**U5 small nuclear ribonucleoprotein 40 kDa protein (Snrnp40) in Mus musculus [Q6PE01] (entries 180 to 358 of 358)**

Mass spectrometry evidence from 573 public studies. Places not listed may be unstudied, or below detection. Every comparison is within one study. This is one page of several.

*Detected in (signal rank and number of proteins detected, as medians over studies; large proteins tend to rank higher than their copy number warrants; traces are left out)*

• colon enterocytes: #1000 of 1500 (1 study)
• Pfa1 embryonic fibroblasts: #1400 of 2800 (1 study)
• colon: #2100 of 6100 (6 studies, 1400 to 3300)
• lymph node fibroblastic reticular cells: #1400 of 2800 (1 study)
• proximal colon: #2100 of 5900 (1 study)
• oocytes: #1900 of 4700 (2 studies, 1300 to 2500)
• distal colon: #2100 of 6000 (1 study)
• muscle satellite cells: #1400 of 2700 (1 study)
• pancreatic islets: #2300 of 7200 (4 studies, 1500 to 2700)
• small intestine epithelium: #1800 of 4200 (2 studies, 820 to 2700)
• hippocampal neurons: #2400 of 7300 (2 studies, 2200 to 2500)
• forebrain: #2400 of 7600 (1 study)
• TtT/GF cells: #1200 of 2000 (1 study)
• bEnd.3 cells: #2000 of 5300 (2 studies, 1200 to 2800)
• intestine: #2400 of 7600 (3 studies, 1600 to 3500)
• aorta: #1900 of 4600 (2 studies, 1900 to 2000)
• adipose tissue: #2300 of 6500 (1 study)
• forepaw: #1700 of 3500 (1 study)
• bone marrow-derived dendritic cells (Mus musculus with Murine coronavirus): #1500 of 2600 (1 study)
• pancreas: #2500 of 7400 (2 studies, 2200 to 2800)
• cortico-hippocampal neurons: #1800 of 4000 (1 study)
• calvarial osteoblasts: #2100 of 4800 (1 study)
• stomach: #2600 of 7700 (3 studies, 1800 to 2700)
• bone marrow-derived dendritic cells: #1600 of 2900 (2 studies, 1400 to 1800)
• brain endothelial cells: #2100 of 4900 (4 studies, 2000 to 2500)
• pancreatic ductal adenocarcinoma xenograft (Homo sapiens with Mus musculus): #1600 of 2800 (1 study)
• lung: #2500 of 6300 (14 studies, middle half 1900 to 2800)
• Hoxb8-derived neutrophils: #2000 of 3900 (1 study)
• B16 cells: #2400 of 5600 (1 study)
• cerebral cortex: #2600 of 6600 (9 studies, middle half 2500 to 3000)
• liver sinusoidal endothelial cells: #2600 of 6500 (1 study)
• pancreatic cancer organoids: #2300 of 5100 (1 study)
• alveolar macrophages: #2100 of 4000 (1 study)
• kidney: #2500 of 5800 (18 studies, middle half 1900 to 2800)
• midbrain: #2300 of 5100 (1 study)
• peritoneal mast cells: #2200 of 4700 (1 study)
• alveolar type 2 cells: #2000 of 3700 (1 study)
• heart: #2400 of 5200 (10 studies, middle half 2100 to 3200)
• cortical astrocytes: #2700 of 6500 (1 study)
• skeletal muscle: #2700 of 6500 (3 studies, 2300 to 3000)
• mini-oocytes: #2600 of 6000 (1 study)
• BMA3.1A7 cells: #2500 of 5500 (1 study)
• right atrium: #2500 of 5500 (2 studies, 1800 to 3100)
• skin fibroblasts: #2400 of 5400 (1 study)
• mixed forebrain culture: #1900 of 3300 (1 study)
• pericytes: #2400 of 5000 (1 study)
• submandibular gland: #2100 of 3900 (1 study)
• lens: #1900 of 3100 (2 studies, 1800 to 2000)
• intestinal crypts: #2200 of 4100 (1 study)
• subcutaneous adipose tissue: #2700 of 6200 (2 studies, 2400 to 3000)
• gonadal adipose tissue: #2700 of 6400 (1 study)
• KP-1 cells: #2100 of 3600 (1 study)
• spinal cord neural stem cells: #2500 of 5400 (1 study)
• peritoneal macrophages: #2900 of 6800 (1 study)
• synovial fluid cells: #2000 of 3100 (1 study)
• epididymal white adipose tissue: #2700 of 6200 (3 studies, 2200 to 3400)
• visceral adipose tissue: #2800 of 6300 (2 studies, 2500 to 3100)
• heart left ventricle: #2500 of 5100 (1 study)
• oocytes and preimplantation embryos: #1800 of 2600 (1 study)
• brain: #2700 of 6000 (24 studies, middle half 2400 to 3200)
• liver: #2700 of 5700 (53 studies, middle half 2200 to 3000)
• full-grown oocytes: #2200 of 3800 (2 studies, 1600 to 2700)
• Th2 cells: #3000 of 7200 (2 studies, 1300 to 4700)
• left atrium: #2600 of 5300 (2 studies, 1900 to 3300)
• morula: #2400 of 4300 (2 studies, 1600 to 3100)
• muscle-tendon junction: #2200 of 3400 (1 study)
• granulosa cells: #2100 of 3200 (1 study)
• hippocampal CA pyramidal cell layer: #2300 of 3800 (1 study)
• nucleus pulposus: #2500 of 4300 (1 study)
• ML-1 cells: #3200 of 7000 (1 study)
• hippocampus: #2900 of 6000 (17 studies, middle half 2600 to 3100)
• dorsal root ganglion: #3400 of 7900 (3 studies, 2600 to 3600)
• prefrontal cortex: #2900 of 5600 (4 studies, 2100 to 3700)
• sperm: #2700 of 4700 (2 studies, 2400 to 3000)
• tendon: #2400 of 3600 (1 study)
• kidney tubules: #3100 of 6100 (2 studies, 3100 to 3200)
• sciatic nerve: #3400 of 6700 (4 studies, 3100 to 4300)
• striatum: #3200 of 6100 (6 studies, 2300 to 4600)
• subcutaneous white adipose tissue: #3200 of 6100 (3 studies, 2600 to 3600)
• cortex: #3400 of 6700 (1 study)
• brown adipose tissue: #3100 of 5300 (6 studies, 2100 to 4000)
• thalamus: #4000 of 8800 (1 study)
• soleus muscle: #3100 of 5000 (3 studies, 2600 to 3500)
• diaphragm: #3400 of 6100 (1 study)
• E0771 cells: #3400 of 6000 (1 study)
• MH22a cells: #3600 of 6300 (1 study)
• hypothalamus: #3700 of 6700 (4 studies, 3200 to 4100)
• cardiomyocytes: #3500 of 5800 (2 studies, 2900 to 4100)
• left ventricle: #3200 of 4900 (3 studies, 2700 to 3600)
• gonadal white adipocytes: #4100 of 7600 (1 study)

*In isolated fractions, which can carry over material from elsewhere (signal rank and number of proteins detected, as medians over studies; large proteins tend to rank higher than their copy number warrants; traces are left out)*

• liver, pericentric heterochromatin: #87 of 2100 (1 study)
• brain, nucleus: #130 of 3100 (1 study)
• liver, nucleus: #120 of 2800 (1 study)
• brain, pericentric heterochromatin: #160 of 2800 (1 study)
• leptotene/zygotene spermatocytes, chromatin: #180 of 1700 (1 study)
• embryonic stem cells, nuclear extract: #270 of 3200 (2 studies, 250 to 300)
• C2C12 cells, nucleus: #400 of 5800 (1 study)
• pachytene/diplotene/diakinesis spermatocytes, chromatin: #240 of 2000 (1 study)
• forebrain excitatory neurons, nucleus: #250 of 2100 (1 study)
• pluripotent stem cells, chromatin: #490 of 5600 (1 study)
• Neuro-2a cells, insoluble fraction: #190 of 800 (1 study)
• embryonic stem cells, chromatin: #400 of 3500 (5 studies, 260 to 570)
• early differentiated embryonic stem cells, chromatin: #470 of 4200 (1 study)
• embryonic stem cells, nucleus: #490 of 4200 (3 studies, 310 to 930)
• embryonic fibroblasts, chromatin gradient fraction 2: #360 of 1900 (1 study)
• induced regulatory T cells, cell surface: #450 of 2400 (1 study)
• epiblast stem cells, chromatin: #590 of 4000 (1 study)
• J774 macrophages, light membranes: #540 of 3100 (1 study)
• mesothelial cells, membranes: #830 of 6000 (1 study)
• retina outer nuclear layer, outer nuclear layer: #640 of 3200 (1 study)
• brain microvessels, microvascular fragments: #1200 of 9100 (1 study)
• hepatic stellate cells, membranes: #830 of 3900 (1 study)
• stem cells, chromatin: #910 of 4300 (1 study)
• liver, nuclear extract: #1100 of 6500 (1 study)
• brain endothelial cells, extracellular vesicles: #990 of 4900 (1 study)
• bone marrow neutrophils, neutrophil extracellular traps: #990 of 4600 (1 study)
• kidney, nuclear extract: #1300 of 7200 (1 study)
• bone marrow, cytoplasm: #1500 of 7300 (1 study)
• bone marrow neutrophils, neutrophil extracellular traps (Mus musculus with SFTS virus): #1100 of 4200 (1 study)
• small intestinal epithelial cells, membranes: #1400 of 6400 (1 study)
• gonadal white adipocytes, culture medium: #1600 of 6900 (1 study)
• MH-S cells, extracellular vesicles: #1300 of 4300 (1 study)
• lung, nuclear extract: #1700 of 7400 (1 study)
• bone marrow, membranes: #2000 of 8500 (1 study)

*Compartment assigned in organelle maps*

• nucleus: liver, RAW264.7 cells
• nucleus, non-chromatin: E14TG2a cells

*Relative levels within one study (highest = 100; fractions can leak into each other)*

• blastocyst 100, 8-cell embryo 44, morula 42, MII oocytes 36, down to late 1-cell embryo 27
• microglia 100, BV-2 cells 30, cultured microglia 25
• bone marrow 100, small intestine 91, large intestine 86, spleen 83, down to liver 36
• paw skin 100, dorsal root ganglion 75, dorsal spinal cord 47, sciatic nerve 45
• fractions of neural stem cells: nucleus 100, whole 21, cytosol 21
• cerebellum 100, olfactory bulb 68, hippocampus 57, frontal cortex 57, down to striatum 46
• rod photoreceptors 100, cone photoreceptors 48
• fractions of 4T1 cells: small extracellular vesicles 100, large extracellular vesicles 61, 2800 g pellet 56, blebbisomes 18

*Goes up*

• trametinib plus nintedanib (3 days) vs untreated — secreted proteins in concentrated culture supernatant of mouse 9091 pancreatic cancer cells — quantified only in 9091 day 3 (n=3)
• trametinib plus nintedanib (7 days) vs untreated — secreted proteins in concentrated culture supernatant of mouse 9091 pancreatic cancer cells — quantified only in 9091 day 7 (n=3)
• blastocyst vs full-grown oocyte — blastocysts from C57BL/6J female x PWK/PhJ male mice, cultured in vitro from 8-cell embryos vs full-grown oocytes of C57BL/6J female mice — 4.1× (n=2)
• DSS colitis day 10 vs healthy — decellularized extracellular matrix of colon from mice — 3.1× (n=5)
• DSS colitis day 80 vs healthy — decellularized extracellular matrix of colon from mice — 3.2× (n=5)
• CYLD-deficient vs wild-type, day 4 of reprogramming — mouse embryonic fibroblasts and early iPSC colonies during reprogramming with Yamanaka factors — 1.6× (n=3)
• wild-type Citrobacter rodentium infection vs uninfected — intestinal epithelial cells isolated from the colon of mice — 1.4× (n=2)
• bleomycin vs saline, in Vcan heterozygous mice — lung tissue of mice — 2× (n=3)
• 4F mini-oocytes (day 21) vs in vivo fully grown oocytes — oocyte-like cells (mini-oocytes) induced in culture from mouse embryonic stem cells vs fully grown oocytes collected from ovaries of mice — 1.6× (n=3)
• 8F mini-oocytes (day 21) vs in vivo fully grown oocytes — oocyte-like cells (mini-oocytes) induced in culture from mouse embryonic stem cells vs fully grown oocytes collected from ovaries of mice — 1.6× (n=3)
• valinomycin with oleic acid vs valinomycin alone — mouse NIH-3T3 fibroblasts — 1.9× (n=3)

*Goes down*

• Compound 27 Elovl1 inhibitor (5 days) vs vehicle — cytoplasmic fraction of bone marrow cells from INR leukemic mice co-cultured with bone marrow endothelial cells — 1.5× (n=3)
• 4 weeks vs 1 week of age — brain of C57BL/6J mice — 1.6× (n=9)
• day 4 neutrophils vs day 0 progenitors, control cells — neutrophils differentiated from mouse Hoxb8 cells for 4 days vs mouse Hoxb8 cell-derived progenitors, before differentiation — 1.5× (n=3)
• 4 weeks vs 1 week of age — kidney of C57BL/6J mice — 1.7× (n=10)
• Slc33a1 knockout with empty vector vs Slc33a1 cDNA add-back — Slc33a1 knockout KPK mouse lung cancer cells — 1.6× (n=3)
• valinomycin vs vehicle — mouse NIH-3T3 fibroblasts — 1.7× (n=3)
• postnatal day 15 vs day 10 — oocytes isolated from mouse ovaries — 1.9× (n=6)
• 14-week-old vs 4-week-old females — sciatic nerve of C57BL/6J mice — 1.5× (n=3)
• cold (5 °C) vs thermoneutral (30 °C), 3 weeks — subcutaneous white adipose tissue of male C57BL/6J mice — 1.5× (n=5)

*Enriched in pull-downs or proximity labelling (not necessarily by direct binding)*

• ID4 pull-down vs IgG control — anti-ID4 pull-downs from mouse Comma-Dβ mammary epithelial cells vs anti-IgG pull-downs from mouse Comma-Dβ mammary epithelial cells — 2.9× (n=6)
• mTurbo-RBM7 (10 min biotin) vs untagged cells (10 min biotin) — streptavidin pull-downs from mouse embryonic stem cells — quantified only in RBM7 10 min (n=3)
• 5'tRF-Glu(CTC) mimic pull-down vs scrambled RNA pull-down — RNA pull-downs from mouse MIN6 insulinoma cells — 2.5× (n=4)
• wild-type SFPQ pull-down vs empty vector — co-immunoprecipitations from mouse N2A cells expressing HA-tagged human SFPQ variants or empty vector — 2× (n=4)
• SSBP1 antibody vs PABPC1 antibody — antibody-guided proximity-labeling pull-downs from mouse RAW264.7 macrophage cells — 5.4× (n=3)
• Flag-EZH1 pull-down vs untagged control — anti-FLAG pull-downs from testis nuclear extracts of adult mice — quantified only in EZH1-Flag (n=3)
• Flag-EZH2 pull-down vs untagged control — anti-FLAG pull-downs from testis nuclear extracts of adult mice — quantified only in EZH2-Flag (n=2)
• SRPK1 pull-down vs IgG control — anti-SRPK1 and control IgG immunoprecipitates from adult mouse testis lysate — 3.3× (n=3)
• EED pull-down from wild-type vs Eed knockout cells — anti-EED pull-downs from mouse trophoblast stem cells — quantified only in wild type (n=3)

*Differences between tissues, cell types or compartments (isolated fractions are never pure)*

• brain capillary fraction vs whole brain lysate — Mus musculus — 2.1× higher (n=4)
• isolated brain endothelial cells vs full brain tissue — Mus musculus — 4× higher (n=4)
• cerebellum vs frontal cortex — Mus musculus — 1.7× higher (n=8)
• dentate gyrus granule cells vs CA pyramidal cells — Mus musculus — 2.8× higher (n=2)
• dorsal spinal cord vs dorsal root ganglia — Mus musculus — 1.5× lower (n=6)
• nuclear extract vs cytosolic fraction — fractions of E14 mouse embryonic stem cells — 4.2× higher (n=2)
• kidney vs liver, ZT7 — Mus musculus nuclear extract — 1.6× lower (n=3)
• lung vs liver, ZT7 — Mus musculus nuclear extract — 2.8× lower (n=3)
• nucleus vs whole cell input — mouse neural stem cells — 4.7× higher (n=4)
• nucleus vs cytosol — mouse neural stem cells — 4.8× higher (n=4)
• outer nuclear layer vs photoreceptor segments, in control mice — Mus musculus — 5.4× higher (n=6)
• right atrium vs right ventricle — heart tissue of mice — 2.3× higher (n=3)
• TIS vs parental cell lysate — Mus musculus T-cell blasts — 7.4× lower (n=3)
• exosomes vs parental cell lysate — Mus musculus T-cell blasts — 87× lower (n=3)
• TIS vs parental cell lysate — Mus musculus T-cell blasts — 25× lower (n=3)
• exosomes vs parental cell lysate — Mus musculus T-cell blasts — 2.9× lower (n=3)